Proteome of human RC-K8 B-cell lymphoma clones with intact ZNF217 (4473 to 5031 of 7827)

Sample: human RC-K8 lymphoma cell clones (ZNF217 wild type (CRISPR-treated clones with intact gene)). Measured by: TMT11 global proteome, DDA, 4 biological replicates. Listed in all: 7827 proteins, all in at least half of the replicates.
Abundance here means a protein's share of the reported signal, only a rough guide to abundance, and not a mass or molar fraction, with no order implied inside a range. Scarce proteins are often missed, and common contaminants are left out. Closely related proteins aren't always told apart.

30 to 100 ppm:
Alpha- and gamma-adaptin-binding protein p34 (AAGAB); ATP-binding cassette sub-family C member 4 (ABCC4); Broad substrate specificity ATP-binding cassette transporter ABCG2 (ABCG2); Phosphatidylserine lipase ABHD16A (ABHD16A); Peroxisomal succinyl-coenzyme A thioesterase (ACOT4); Lysosomal acid phosphatase (ACP2); Malonate--CoA ligase ACSF3, mitochondrial (ACSF3); Actin maturation protease (ACTMAP); Beta-centractin (ACTR1B); Actin-related protein 6 (ACTR6); Arf-GAP with dual PH domain-containing protein 1 (ADAP1); Activity-dependent neuroprotector homeobox protein 2 (ADNP2).
AF4/FMR2 family member 1 (AFF1); Arf-GAP with GTPase, ANK repeat and PH domain-containing protein 2 (AGAP2); 1-acyl-sn-glycerol-3-phosphate acyltransferase gamma (AGPAT3); Agrin (AGRN); Adenosylhomocysteinase 3 (AHCYL2); Transcription factor Gibbin (AHDC1); Single-stranded DNA cytosine deaminase (AICDA); RAC-alpha serine/threonine-protein kinase (AKT1); Proline-rich AKT1 substrate 1 (AKT1S1); E3 ubiquitin-protein ligase AMFR (AMFR); Anaphase-promoting complex subunit 13 (ANAPC13); Anaphase-promoting complex subunit 16 (ANAPC16).
Serine/threonine-protein phosphatase 6 regulatory ankyrin repeat subunit B (ANKRD44); Ankyrin repeat and SAM domain-containing protein 1A (ANKS1A); AP-4 complex subunit mu-1 (AP4M1); AP-5 complex subunit sigma-1 (AP5S1); MICOS complex subunit MIC26 (APOO); Serine/threonine-protein kinase A-Raf (ARAF); ADP-ribosylation factor 6 (ARF6); Rho GTPase-activating protein 11A (ARHGAP11A); Rho GTPase-activating protein 17 (ARHGAP17); Rho GTPase-activating protein 19 (ARHGAP19); Rho GTPase-activating protein 5 (ARHGAP5); ADP-ribosylation factor-like protein 1 (ARL1).
ADP-ribosylation factor-like protein 8A (ARL8A); Beta-arrestin-2 (ARRB2); Ankyrin repeat and SOCS box protein 2 (ASB2); ASNSD1 upstream open reading frame protein (ASDURF); Putative Polycomb group protein ASXL2 (ASXL2); Autophagy-related protein 16-1 (ATG16L1); Cysteine protease ATG4C (ATG4C); V-type proton ATPase subunit S1 (ATP6AP1); ATP synthase mitochondrial F1 complex assembly factor 1 (ATPAF1); ATP synthase mitochondrial F1 complex assembly factor 2 (ATPAF2); Beta-1,4-galactosyltransferase 1 (B4GALT1); Ubiquitin carboxyl-terminal hydrolase BAP1 (BAP1).
Basic leucine zipper transcriptional factor ATF-like (BATF); Branched-chain alpha-ketoacid dehydrogenase kinase (BCKDK); Bcl-2-like protein 12 (BCL2L12); B-cell lymphoma 6 protein (BCL6); B-cell CLL/lymphoma 7 protein family member A (BCL7A); Mitochondrial chaperone BCS1 (BCS1L); BRD4-interacting chromatin-remodeling complex-associated protein (BICRA); B-cell linker protein (BLNK); Biogenesis of lysosome-related organelles complex 1 subunit 5 (BLOC1S5); Bisphosphoglycerate mutase (BPGM); Golgi-resident adenosine 3',5'-bisphosphate 3'-phosphatase (BPNT2); Transcription factor IIIB 90 kDa subunit (BRF1).
Breast cancer metastasis-suppressor 1 (BRMS1); Protein C10 (C12orf57); Guided entry of tail-anchored proteins factor CAMLG (CAMLG); Caspase recruitment domain-containing protein 11 (CARD11); Caveolin-1 (CAV1); Core-binding factor subunit beta (CBFB); E3 ubiquitin-protein ligase CBL-B (CBLB); Coiled-coil domain-containing protein 82 (CCDC82); Coiled-coil domain containing 9 (CCDC9); Coiled-coil domain-containing protein 97 (CCDC97); Cerebral cavernous malformations 2 protein (CCM2); Cyclin-K (CCNK).
Leukocyte antigen CD37 (CD37); Membrane cofactor protein (CD46); CD48 antigen (CD48); CD63 antigen (CD63); B-cell antigen receptor complex-associated protein beta chain (CD79B); Translation initiation factor eIF2 assembly protein (CDC123); Cell division cycle-associated 7-like protein (CDCA7L); Cyclin-dependent kinase 11A (CDK11A); Cadherin EGF LAG seven-pass G-type receptor 3 (CELSR3); Centromere protein H (CENPH); Centrosomal protein of 162 kDa (CEP162); Centrosomal protein of 164 kDa (CEP164).
Centrosomal protein 43 (CEP43); Centrosomal protein of 78 kDa (CEP78); Centrosomal protein of 95 kDa (CEP95); Liver carboxylesterase 1 (CES1); Glutathione-specific gamma-glutamylcyclotransferase 2 (CHAC2); Coiled-coil-helix-coiled-coil-helix domain-containing protein 2 (CHCHD2/CHCHD2P9); Chromodomain-helicase-DNA-binding protein 9 (CHD9); Choline/ethanolamine kinase (CHKB); Rab proteins geranylgeranyltransferase component A 1 (CHM); Charged multivesicular body protein 1a (CHMP1A); Charged multivesicular body protein 3 (CHMP3); Dual specificity protein kinase CLK3 (CLK3).
Centriolin (CNTRL); COMM domain-containing protein 10 (COMMD10); COMM domain-containing protein 4 (COMMD4); 2-methoxy-6-polyprenyl-1,4-benzoquinol methylase, mitochondrial (COQ5); Cytochrome c oxidase assembly protein COX16 homolog, mitochondrial (COX16); Cytochrome c oxidase subunit 7A2, mitochondrial (COX7A2); Cytochrome c oxidase subunit 7A2-like, mitochondrial (COX7A2L); Copine-2 (CPNE2); Protein CREG1 (CREG1); Peroxisomal carnitine O-octanoyltransferase (CROT); Very large A-kinase anchor protein (CRYBG3); Casein kinase I isoform delta (CSNK1D).
Cathepsin B (CTSB); Cytoplasmic tRNA 2-thiolation protein 2 (CTU2); Protein CUSTOS (CUSTOS); CXXC-type zinc finger protein 5 (CXXC5); Cytochrome b5 reductase 4 (CYB5R4); Death-associated protein kinase 3 (DAPK3); Death domain-associated protein 6 (DAXX); DDB1- and CUL4-associated factor 6 (DCAF6); Dynactin subunit 3 (DCTN3); Epithelial discoidin domain-containing receptor 1 (DDR1); DENN domain-containing protein 1A (DENND1A); DENN domain-containing protein 5A (DENND5A).
Desumoylating isopeptidase 1 (DESI1); Probable ATP-dependent RNA helicase DHX35 (DHX35); DmX-like protein 1 (DMXL1); DnaJ homolog subfamily B member 12 (DNAJB12); DnaJ homolog subfamily C member 1 (DNAJC1); DnaJ homolog subfamily C member 15 (DNAJC15); DnaJ homolog subfamily C member 17 (DNAJC17); Protein DOP1B (DOP1B); Ribonuclease 3 (DROSHA); D-aminoacyl-tRNA deacylase 1 (DTD1); tRNA-uridine aminocarboxypropyltransferase 1 (DTWD1); Dual specificity protein phosphatase 22 (DUSP22).
Cytoplasmic dynein 1 light intermediate chain 2 (DYNC1LI2); Dual specificity tyrosine-phosphorylation-regulated kinase 1A (DYRK1A); E3 ubiquitin-protein ligase DZIP3 (DZIP3); ELL-associated factor 1 (EAF1); Enoyl-CoA delta isomerase 1, mitochondrial (ECI1); Eukaryotic translation elongation factor 1 epsilon-1 (EEF1E1); eIF-2-alpha kinase GCN2 (EIF2AK4); EARP and GARP complex-interacting protein 1 (EIPR1); ETS-related transcription factor Elf-2 (ELF2); Embigin (EMB); Band 4.1-like protein 5 (EPB41L5); Epidermal growth factor receptor kinase substrate 8-like protein 2 (EPS8L2).
Epithelial-stromal interaction protein 1 (EPSTI1); GTPase Era, mitochondrial (ERAL1); ERI1 exoribonuclease 3 (ERI3); Erlin-1 (ERLIN1); Ethanolamine kinase 1 (ETNK1); Nuclease EXOG, mitochondrial (EXOG); Exosome complex component RRP41 (EXOSC4); 40-kDa huntingtin-associated protein (F8A1); Oxaloacetate tautomerase FAHD1, mitochondrial (FAHD1); Protein FAM118B (FAM118B); Protein FAM133B (FAM133B); Protein FAM161A (FAM161A).
Protein FAM204A (FAM204A); Protein FAM234A (FAM234A); Protein FAM76A (FAM76A); Fatty acyl-CoA reductase 1 (FAR1); FERM, ARH/RhoGEF and pleckstrin domain protein 2 (FARP2); F-box/LRR-repeat protein 6 (FBXL6); FGFR1 oncogene partner 2 (FGFR1OP2); FIGNL1-interacting regulator of recombination and mitosis (FIRRM); FK506-binding protein-like (FKBPL); Protein farnesyltransferase/geranylgeranyltransferase type-1 subunit alpha (FNTA); FERM domain-containing protein 8 (FRMD8); FSD1-like protein (FSD1L).
Tissue alpha-L-fucosidase (FUCA1); Sodium/potassium-transporting ATPase subunit gamma (FXYD2); GA-binding protein subunit beta-1 (GABPB1); N-acetylgalactosaminyltransferase 7 (GALNT7); Lysosomal acid glucosylceramidase (GBA1); GTP cyclohydrolase 1 (GCH1); Glutamate--cysteine ligase regulatory subunit (GCLM); Golgi to ER traffic protein 4 homolog (GET4); FAD-linked sulfhydryl oxidase ALR (GFER); Gamma-glutamyl hydrolase (GGH); PDZ domain-containing protein GIPC1 (GIPC1); Glycosyltransferase 8 domain-containing protein 1 (GLT8D1).
GDP-mannose 4,6 dehydratase (GMDS); Guanine nucleotide-binding protein G(I)/G(S)/G(O) subunit gamma-2 (GNG2); Guanine nucleotide-binding protein G(I)/G(S)/G(O) subunit gamma-5 (GNG5); Dihydroxyacetone phosphate acyltransferase (GNPAT); Glucosamine-6-phosphate deaminase 2 (GNPDA2); Golgi phosphoprotein 3-like (GOLPH3L); GPN-loop GTPase 1 (GPN1); Glycogen synthase kinase-3 alpha (GSK3A); General transcription factor IIH subunit 3 (GTF2H3); Histone H3.3 (H3-3A); Serine/threonine-protein kinase haspin (HASPIN); HAUS augmin-like complex subunit 2 (HAUS2).
HAUS augmin-like complex subunit 8 (HAUS8); Protein deacetylase HDAC6 (HDAC6); Headcase protein homolog (HECA); Homocysteine-responsive endoplasmic reticulum-resident ubiquitin-like domain member 1 protein (HERPUD1); Hypoxia-inducible factor 1-alpha inhibitor (HIF1AN); Protein Hikeshi (HIKESHI); Adenosine 5'-monophosphoramidase HINT3 (HINT3); Transcription factor HIVEP2 (HIVEP2); HLA class II histocompatibility antigen, DP beta 1 chain (HLA-DPB1); 3-hydroxy-3-methylglutaryl-coenzyme A reductase (HMGCR); Iron-sulfur cluster co-chaperone protein HscB (HSCB); Iron-sulfur cluster assembly factor IBA57, mitochondrial (IBA57).
Little elongation complex subunit 2 (ICE2); Interferon-induced transmembrane protein 1 (IFITM1/IFITM2/IFITM3); Interleukin-1 receptor-associated kinase 1 (IRAK1); Isochorismatase domain-containing protein 2 (ISOC2); Integrin beta-1 (ITGB1); Inositol-tetrakisphosphate 1-kinase (ITPK1); Protein Jade-3 (JADE3); Jupiter microtubule associated homolog 1 (JPT1); Protein JTB (JTB); KAT8 regulatory NSL complex subunit 3 (KANSL3); Histone acetyltransferase KAT8 (KAT8); E3 ubiquitin-protein ligase KCMF1 (KCMF1).
Lysine-specific demethylase 4C (KDM4C); Uncharacterized protein KIAA2013 (KIAA2013); Kinesin-like protein KIF1C (KIF1C); Krueppel-like factor 13 (KLF13); Krev interaction trapped protein 1 (KRIT1); LINE-1 retrotransposable element ORF1 protein (L1RE1); Lethal(3)malignant brain tumor-like protein 2 (L3MBTL2); La-related protein 1B (LARP1B); Serine/threonine-protein kinase LATS1 (LATS1); LIM domain kinase 2 (LIMK2); Protein lin-37 homolog (LIN37); Protein lin-52 homolog (LIN52).
Lysophosphatidylcholine acyltransferase 1 (LPCAT1); Phosphatidate phosphatase LPIN1 (LPIN1); Lipoma-preferred partner (LPP); Ligand-dependent nuclear receptor-interacting factor 1 (LRIF1); Volume-regulated anion channel subunit LRRC8A (LRRC8A); U6 snRNA-associated Sm-like protein LSm2 (LSM2); Lysophospholipase-like protein 1 (LYPLAL1); LysM and putative peptidoglycan-binding domain-containing protein 3 (LYSMD3); E3 ubiquitin-protein ligase MARCHF5 (MARCHF5); Serine/threonine-protein kinase MARK1 (MARK1); MAP/microtubule affinity-regulating kinase 3 (MARK3); Microtubule-associated serine/threonine-protein kinase 2 (MAST2).
Methylmalonyl-CoA epimerase, mitochondrial (MCEE); Mapk-regulated corepressor-interacting protein 1 (MCRIP1); Calcium uniporter protein, mitochondrial (MCU); Nuclear protein MDM1 (MDM1); Male-enhanced antigen 1 (MEA1); Mediator of RNA polymerase II transcription subunit 18 (MED18); Mediator of RNA polymerase II transcription subunit 19 (MED19); Mediator of RNA polymerase II transcription subunit 27 (MED27); Mediator of RNA polymerase II transcription subunit 28 (MED28); Maternal embryonic leucine zipper kinase (MELK); tRNA (guanine-N(7)-)-methyltransferase (METTL1); tRNA N(3)-cytidine methyltransferase METTL6 (METTL6).
tRNA N(3)-cytidine methyltransferase METTL8, mitochondrial (METTL8); Beta-1,4-mannosyl-glycoprotein 4-beta-N-acetylglucosaminyltransferase (MGAT3); Migration and invasion enhancer 1 (MIEN1); Protein AF-9 (MLLT3); Cobalamin trafficking protein CblD (MMADHC); Motor neuron and pancreas homeobox protein 1 (MNX1); Vacuolar fusion protein MON1 homolog B (MON1B); MRG/MORF4L-binding protein (MRGBP); rRNA methyltransferase 1, mitochondrial (MRM1); Large ribosomal subunit protein bL20m (MRPL20); Large ribosomal subunit protein mL54 (MRPL54); Large ribosomal subunit protein mL55 (MRPL55).
Small ribosomal subunit protein uS11m (MRPS11); Magnesium transporter MRS2 homolog, mitochondrial (MRS2); Myocardin-related transcription factor B (MRTFB); Male-specific lethal 1 homolog (MSL1); Metallothionein-1X (MT1X); Mitochondrial carrier homolog 1 (MTCH1); Mitochondrial fission regulator 1 (MTFR1); Translation initiation factor IF-3, mitochondrial (MTIF3); Peptide chain release factor 1, mitochondrial (MTRF1); Mitochondrial translation release factor in rescue (MTRFR); Structure-specific endonuclease subunit MUS81 (MUS81); Myosin regulatory light polypeptide 9 (MYL9).
Unconventional myosin-Vb (MYO5B); Mitotic-spindle organizing protein 2B (MZT2B); H/ACA ribonucleoprotein complex non-core subunit NAF1 (NAF1); Nucleosome assembly protein 1-like 5 (NAP1L5); Nuclear cap-binding protein subunit 2 (NCBP2); Protein NCBP2AS2 (NCBP2AS2); Nck-associated protein 5-like (NCKAP5L); BOS complex subunit NCLN (NCLN); Nucleoporin NDC1 (NDC1); NADPH-dependent diflavin oxidoreductase 1 (NDOR1); NADH dehydrogenase [ubiquinone] 1 alpha subcomplex subunit 3 (NDUFA3); NADH dehydrogenase [ubiquinone] 1 beta subcomplex subunit 11, mitochondrial (NDUFB11).
NADH dehydrogenase [ubiquinone] 1 beta subcomplex subunit 8, mitochondrial (NDUFB8); Endonuclease 8-like 2 (NEIL2); Nuclear factor of activated T-cells 5 (NFAT5); NF-kappa-B inhibitor zeta (NFKBIZ); Nuclear transcription factor Y subunit gamma (NFYC); Nucleoside diphosphate kinase 6 (NME6); NOP protein chaperone 1 (NOPCHAP1); GATOR1 complex protein NPRL2 (NPRL2); Nuclear receptor subfamily 2 group C member 2 (NR2C2); Nuclear receptor-binding factor 2 (NRBF2); Non-structural maintenance of chromosomes element 3 homolog (NSMCE3); 5-cytosine rRNA methyltransferase NSUN4 (NSUN4).
7-methylguanosine phosphate-specific 5'-nucleotidase (NT5C3B); NudC domain-containing protein 2 (NUDCD2); Oxidized purine nucleoside triphosphate hydrolase (NUDT1); Bis(5'-nucleosyl)-tetraphosphatase [asymmetrical] (NUDT2); Nucleoporin Nup37 (NUP37); Nucleoporin Nup43 (NUP43); Olfactomedin-like protein 2A (OLFML2A); OTU domain-containing protein 7B (OTUD7B); P2X purinoceptor 4 (P2RX4); PABIR family member 2 (PABIR2); Phosphofurin acidic cluster sorting protein 1 (PACS1); Platelet-activating factor acetylhydrolase IB subunit alpha2 (PAFAH1B2).
Platelet-activating factor acetylhydrolase IB subunit alpha1 (PAFAH1B3); PAN2-PAN3 deadenylation complex catalytic subunit PAN2 (PAN2); PAN2-PAN3 deadenylation complex subunit PAN3 (PAN3); Probable proline--tRNA ligase, mitochondrial (PARS2); Polycomb group RING finger protein 5 (PCGF5); [Pyruvate dehydrogenase (acetyl-transferring)] kinase isozyme 1, mitochondrial (PDK1); [Pyruvate dehydrogenase [acetyl-transferring]]-phosphatase 1, mitochondrial (PDP1); All trans-polyprenyl-diphosphate synthase PDSS2 (PDSS2); Chronophin (PDXP); Astrocytic phosphoprotein PEA-15 (PEA15); Inactive tyrosine-protein kinase PEAK1 (PEAK1); Protein pelota homolog (PELO).
Peroxisomal membrane protein PEX13 (PEX13); Phosphatase and actin regulator 2 (PHACTR2); GPI-anchor transamidase (PIGK); Phosphatidylinositol 4,5-bisphosphate 3-kinase catalytic subunit beta isoform (PIK3CB); Phosphatidylinositol 3-kinase regulatory subunit beta (PIK3R2); Cytoplasmic phosphatidylinositol transfer protein 1 (PITPNC1); Serine/threonine-protein kinase N2 (PKN2); Urokinase-type plasminogen activator (PLAU); 5'-3' exonuclease PLD3 (PLD3); Polyamine-modulated factor 1 (PMF1); Patatin-like phospholipase domain-containing protein 4 (PNPLA4); DNA polymerase subunit gamma-2 (POLG2).
DNA-directed RNA polymerase I subunit RPA43 (POLR1F); DNA-directed RNA polymerase II subunit RPB7 (POLR2G); DNA-directed RNA polymerase II subunit RPB11-a (POLR2J/POLR2J3/POLR2J2); DNA-directed RNA polymerases I, II, and III subunit RPABC5 (POLR2L); Serine/threonine-protein phosphatase PP1-gamma catalytic subunit (PPP1CC); E3 ubiquitin-protein ligase PPP1R11 (PPP1R11); Serine/threonine-protein phosphatase 2A catalytic subunit beta isoform (PPP2CB); Serine/threonine-protein phosphatase 2A 56 kDa regulatory subunit alpha isoform (PPP2R5A); Serine/threonine-protein phosphatase 2B catalytic subunit beta isoform (PPP3CB); Serine/threonine-protein phosphatase 2B catalytic subunit gamma isoform (PPP3CC); Serine/threonine-protein phosphatase 4 catalytic subunit (PPP4C); Protein regulator of cytokinesis 1 (PRC1).
5'-AMP-activated protein kinase subunit gamma-1 (PRKAG1); Protein arginine N-methyltransferase 9 (PRMT9); Proline and serine-rich protein 1 (PROSER1); Ribose-phosphate pyrophosphokinase 2 (PRPS2); Proline-rich protein 11 (PRR11); Proteasome subunit beta type-2 (PSMB2); Phosphoserine phosphatase (PSPH); Prostaglandin reductase 2 (PTGR2); Focal adhesion kinase 1 (PTK2); Tyrosine-protein phosphatase non-receptor type 6 (PTPN6); Peptidyl-tRNA hydrolase 2, mitochondrial (PTRH2); Securin (PTTG1/PTTG2/PTTG3P).
tRNA pseudouridine synthase Pus10 (PUS10); Paxillin (PXN); Pyrroline-5-carboxylate reductase 3 (PYCR3); KH domain-containing RNA-binding protein QKI (QKI); Nicotinate-nucleotide pyrophosphorylase [carboxylating] (QPRT); Ras-related protein Rab-24 (RAB24); Ras-related protein Rab-33B (RAB33B); Ras-related protein Rab-39B (RAB39B); Ras-related protein Rab-8A (RAB8A); Guanine nucleotide exchange factor MSS4 (RABIF); Rab-like protein 3 (RABL3); Ras-related C3 botulinum toxin substrate 2 (RAC2).
Cell cycle checkpoint protein RAD17 (RAD17); RAD51-associated protein 1 (RAD51AP1); RNA guanine-N7 methyltransferase activating subunit (RAMAC/RAMACL); Ras-related protein Rap-2a (RAP2A); Ras association domain-containing protein 4 (RASSF4); Serine hydrolase RBBP9 (RBBP9); Ribosomal biogenesis factor (RBIS); Retinoblastoma-like protein 1 (RBL1); Retinoblastoma-like protein 2 (RBL2); Roquin-1 (RC3H1); RCC1 domain-containing protein 1 (RCCD1); REST corepressor 1 (RCOR1).
Retinol dehydrogenase 11 (RDH11); Arginine-glutamic acid dipeptide repeats protein (RERE); Regulatory factor X-associated protein (RFXAP); Regulator of G-protein signaling 14 (RGS14); Rho-related GTP-binding protein RhoF (RHOF); Ras and Rab interactor-like protein (RINL); Rho family-interacting cell polarization regulator 2 (RIPOR2); Regulator of microtubule dynamics protein 3 (RMDN3); E3 ubiquitin-protein transferase RMND5A (RMND5A); Ribonuclease T2 (RNASET2); E3 ubiquitin-protein ligase RNF123 (RNF123); E3 ubiquitin-protein ligase RNF126 (RNF126).
E3 ubiquitin-protein ligase RNF13 (RNF13); Retinitis pigmentosa 9 protein (RP9); Ribosomal protein uL30-like (RPL7L1); Ribonuclease P protein subunit p38 (RPP38); Ribosomal protein eS27-like (RPS27L); Ribosomal protein S6 kinase beta-1 (RPS6KB1); Ras-related protein R-Ras2 (RRAS2); Regulator of telomere elongation helicase 1 (RTEL1); RUS family member 1 (RUSF1); Retinoic acid receptor RXR-alpha (RXRA); Suppressor APC domain-containing protein 2 (SAPCD2); Stearoyl-CoA desaturase (SCD).
Sec1 family domain-containing protein 2 (SCFD2); Protein SCO1 homolog, mitochondrial (SCO1); Signal peptidase complex catalytic subunit SEC11A (SEC11A); Semaphorin-4A (SEMA4A); Sentrin-specific protease 7 (SENP7); Small EDRK-rich factor 2 (SERF2); Secretion-regulating guanine nucleotide exchange factor (SERGEF); Histone-lysine N-methyltransferase SETD7 (SETD7); Histone-lysine N-methyltransferase SETMAR (SETMAR); Splicing factor 3B subunit 5 (SF3B5); Sideroflexin-2 (SFXN2); Sphingosine-1-phosphate lyase 1 (SGPL1).
SH2B adapter protein 2 (SH2B2); SH3 domain-binding glutamic acid-rich-like protein 3 (SH3BGRL3); Endophilin-A1 (SH3GL2); E3 ubiquitin-protein ligase SH3RF1 (SH3RF1); SHC SH2 domain-binding protein 1 (SHCBP1); SH3KBP1-binding protein 1 (SHKBP1); Protein Shroom1 (SHROOM1); SIN3-HDAC complex-associated factor (SINHCAF); NAD-dependent protein deacetylase sirtuin-3, mitochondrial (SIRT3); Neutral amino acid transporter B(0) (SLC1A5); ADP/ATP translocase 1 (SLC25A4); Equilibrative nucleoside transporter 1 (SLC29A1).
Proton myo-inositol cotransporter (SLC2A13); Proton-coupled zinc antiporter SLC30A1 (SLC30A1); Adenosine 3'-phospho 5'-phosphosulfate transporter 1 (SLC35B2); Metal cation symporter ZIP14 (SLC39A14); Guanine nucleotide exchange protein SMCR8 (SMCR8); Small integral membrane protein 12 (SMIM12); Smad nuclear-interacting protein 1 (SNIP1); Small nuclear ribonucleoprotein Sm D3 (SNRPD3); Small nuclear ribonucleoprotein E (SNRPE); Sorting nexin-15 (SNX15); Sorting nexin-30 (SNX30); Sorting nexin-4 (SNX4).
Sorting nexin-9 (SNX9); Sperm-associated antigen 1 (SPAG1); Protein sprouty homolog 4 (SPRY4); SPRY domain-containing protein 3 (SPRYD3); Serine palmitoyltransferase 1 (SPTLC1); Squalene monooxygenase (SQLE); Sterol regulatory element-binding protein 2 (SREBF2); Protein phosphatase Slingshot homolog 2 (SSH2); Signal transducing adapter molecule 1 (STAM); Serine/threonine-protein kinase 17B (STK17B); Transcription factor SPT20 homolog (SUPT20H); Surfeit locus protein 1 (SURF1).
Histone-lysine N-methyltransferase SUV39H2 (SUV39H2); Synaptojanin-1 (SYNJ1); TGF-beta-activated kinase 1 and MAP3K7-binding protein 2 (TAB2); Transcription initiation factor TFIID subunit 3 (TAF3); Phosphatidate cytidylyltransferase, mitochondrial (TAMM41); Tapasin (TAPBP); TBC1 domain family member 22B (TBC1D22B); TBC1 domain family member 24 (TBC1D24); TBC1 domain family member 31 (TBC1D31); Tubulin-specific chaperone cofactor E-like protein (TBCEL); TBC domain-containing protein kinase-like protein (TBCK); Transcription factor 12 (TCF12).
Transcription factor 7 (TCF7); Poly(A) RNA polymerase GLD2 (TENT2); Testis-expressed protein 264 (TEX264); Dimethyladenosine transferase 1, mitochondrial (TFB1M); Transforming growth factor beta receptor type 3 (TGFBR3); Peroxynitrite isomerase THAP4 (THAP4); Cytotoxic granule associated RNA binding protein TIA1 (TIA1); TRAF-interacting protein with FHA domain-containing protein A (TIFA); Mitochondrial import inner membrane translocase subunit Tim17-B (TIMM17B); Mitochondrial import inner membrane translocase subunit Tim8 B (TIMM8B); Serine/threonine-protein kinase tousled-like 1 (TLK1); Transmembrane and coiled-coil domain protein 3 (TMCC3).
Transmembrane emp24 domain-containing protein 2 (TMED2); Transmembrane emp24 domain-containing protein 5 (TMED5); Transmembrane protein 120A (TMEM120A); Transmembrane protein 205 (TMEM205); Mechanosensitive cation channel TMEM63B (TMEM63B); Trimethyllysine dioxygenase, mitochondrial (TMLHE); Tropomodulin-1 (TMOD1); Protein O-mannosyl-transferase TMTC3 (TMTC3); Tumor necrosis factor alpha-induced protein 8 (TNFAIP8); Activated CDC42 kinase 1 (TNK2); Mitochondrial import receptor subunit TOM22 homolog (TOMM22); Torsin-3A (TOR3A).
TOX high mobility group box family member 2 (TOX2); Quinone oxidoreductase PIG3 (TP53I3); Tripeptidyl-peptidase 1 (TPP1); Pachytene checkpoint protein 2 homolog (TRIP13); tRNA wybutosine-synthesizing protein 2 homolog (TRMT12); tRNA (adenine(58)-N(1))-methyltransferase catalytic subunit TRMT61A (TRMT61A); Zinc finger transcription factor Trps1 (TRPS1); Transient receptor potential cation channel subfamily V member 2 (TRPV2); Pseudouridylate synthase TRUB2, mitochondrial (TRUB2); Hamartin (TSC1); Tuberin (TSC2); TSC22 domain family protein 4 (TSC22D4).
tRNA-splicing endonuclease subunit Sen15 (TSEN15); tRNA-splicing endonuclease subunit Sen34 (TSEN34); 18S rRNA aminocarboxypropyltransferase (TSR3); U5 small nuclear ribonucleoprotein TSSC4 (TSSC4); Thiosulfate sulfurtransferase (TST); Tetratricopeptide repeat protein 14 (TTC14); E3 ubiquitin-protein ligase TTC3 (TTC3); Tubulin alpha-1C chain (TUBA1C); Thioredoxin domain-containing protein 15 (TXNDC15); Ubiquitin-conjugating enzyme E2 B (UBE2B); NEDD8-conjugating enzyme UBE2F (UBE2F); Ubiquitin-conjugating enzyme E2 G1 (UBE2G1).
Ubiquitin-conjugating enzyme E2 G2 (UBE2G2); Ubiquitin-conjugating enzyme E2 J1 (UBE2J1); Ubiquitin-conjugating enzyme E2 variant 1 (UBE2V1); Upstream-binding protein 1 (UBP1); Ubiquilin-2 (UBQLN2); Cytochrome b-c1 complex subunit 6, mitochondrial (UQCRH/UQCRHL); Upstream stimulatory factor 1 (USF1); Ubiquitin carboxyl-terminal hydrolase 1 (USP1); Syndetin (VPS50); Vacuolar protein sorting-associated protein 52 homolog (VPS52); Vacuolar protein sorting-associated protein 72 homolog (VPS72); WD repeat and coiled-coil-containing protein (WDCP).
tRNA (guanine-N(7)-)-methyltransferase non-catalytic subunit WDR4 (WDR4); WD repeat-containing protein 7 (WDR7); Methylosome protein WDR77 (WDR77); WD and tetratricopeptide repeats protein 1 (WDTC1); WAS/WASL-interacting protein family member 2 (WIPF2); Telomerase Cajal body protein 1 (WRAP53); WD repeat-containing protein WRAP73 (WRAP73); Protein KIBRA (WWC1); Protein YIPF3 (YIPF3); Protein YIPF4 (YIPF4); Synaptobrevin homolog YKT6 (YKT6); YTH domain-containing family protein 1 (YTHDF1).
YY1-associated protein 1 (YY1AP1); Zinc finger BED domain-containing protein 4 (ZBED4); Zinc finger and BTB domain-containing protein 24 (ZBTB24); Palmitoyltransferase ZDHHC13 (ZDHHC13); Protein zer-1 homolog (ZER1); AN1-type zinc finger protein 6 (ZFAND6); Zinc finger protein 64 (ZFP64); Zinc finger X-chromosomal protein (ZFX/ZFY); Zinc finger protein with KRAB and SCAN domains 8 (ZKSCAN8); Zinc finger protein 143 (ZNF143); Zinc finger protein OZF (ZNF146); Zinc finger protein 330 (ZNF330).
Zinc finger protein 346 (ZNF346); Zinc finger protein 696 (ZNF696); Zinc finger protein 8 (ZNF8); Zinc finger protein 92 (ZNF92); U2 small nuclear ribonucleoprotein auxiliary factor 35 kDa subunit-related protein 2 (ZRSR2); Zinc finger and SCAN domain-containing protein 21 (ZSCAN21); Protein zyg-11 homolog B (ZYG11B).